## Myoz2 Myozenin 2, Rattus norvegicus

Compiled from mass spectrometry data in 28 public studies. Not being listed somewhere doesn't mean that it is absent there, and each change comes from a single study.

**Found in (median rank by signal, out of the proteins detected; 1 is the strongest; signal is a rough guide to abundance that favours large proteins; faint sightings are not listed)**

- heart — rank 120 of 3200 (10 studies, middle half 70 to 160)
- atrial cardiomyocytes — rank 140 of 4400 (1 study)
- heart left ventricle — rank 160 of 3300 (5 studies, 70 to 210)
- cardiomyocytes — rank 370 of 4700 (2 studies, 320 to 430)
- tibialis anterior muscle — rank 180 of 640 (1 study)
- plantaris muscle — rank 260 of 1100 (1 study)
- skeletal muscle — rank 610 of 3400 (1 study)
- cardiomyocyte-neuron co-culture — rank 690 of 2500 (1 study)
- left atrium — rank 1300 of 5600 (1 study)
- right atrium — rank 1500 of 5700 (1 study)
- right ventricle — rank 2900 of 5300 (1 study)
- left ventricle — rank 3100 of 5400 (1 study)

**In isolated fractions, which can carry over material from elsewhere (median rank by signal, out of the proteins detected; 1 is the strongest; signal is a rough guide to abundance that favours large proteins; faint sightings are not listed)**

- right ventricle, mitochondria — rank 380 of 2500 (1 study)

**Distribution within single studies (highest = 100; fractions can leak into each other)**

- left atrium 100, right atrium 65, right ventricle 23, left ventricle 20
- skeletal muscle 100, lung 4

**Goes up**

- 1 day of differentiation vs undifferentiated myoblasts — membrane-enriched fraction of rat L6 myoblast cell line differentiated into myotubes — 1.9× (n=3)
- 3 days of differentiation vs undifferentiated myoblasts — membrane-enriched fraction of rat L6 myoblast cell line differentiated into myotubes — 2.7× (n=3)
- 7-day myotubes vs undifferentiated myoblasts — membrane-enriched fraction of rat L6 myoblast cell line differentiated into myotubes — 4.4× (n=3)

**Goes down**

- spontaneously hypertensive vs normotensive Wistar Kyoto rats at 30 weeks — cerebral arteries of spontaneously hypertensive rats vs cerebral arteries of Wistar Kyoto rats — 2.3× (n=4)
- Tbx18 transduction vs GFP transduction — neonatal rat ventricular myocytes in culture — 1.5× (n=5)

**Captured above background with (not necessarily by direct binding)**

- Cypher-BioID2 pull-down vs BioID2 alone — streptavidin pull-downs of biotinylated proteins from neonatal rat ventricular cardiomyocytes expressing BioID2 — 2.6× (n=3)

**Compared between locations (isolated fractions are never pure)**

- left atrium vs left ventricle — heart tissue of rats — 4.9× higher (n=3)
- right atrium vs right ventricle — heart tissue of rats — 2.8× higher (n=3)
- leg muscle vs kidney — Rattus norvegicus — quantified only in leg muscle (n=4)